Rattus norvegicus Gemin7 Protein Gemin7

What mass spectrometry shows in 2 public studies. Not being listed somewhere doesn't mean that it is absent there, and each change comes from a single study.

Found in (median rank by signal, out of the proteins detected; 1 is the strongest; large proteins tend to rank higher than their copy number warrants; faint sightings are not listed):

• testis [#3700 of 5600 (1 study)]

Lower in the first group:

• membrane-enriched fraction of rat L6 myoblast cell line differentiated into myotubes | 3 days of differentiation vs undifferentiated myoblasts | 1.3-fold (n=3)
• membrane-enriched fraction of rat L6 myoblast cell line differentiated into myotubes | 7-day myotubes vs undifferentiated myoblasts | 1.5-fold (n=3)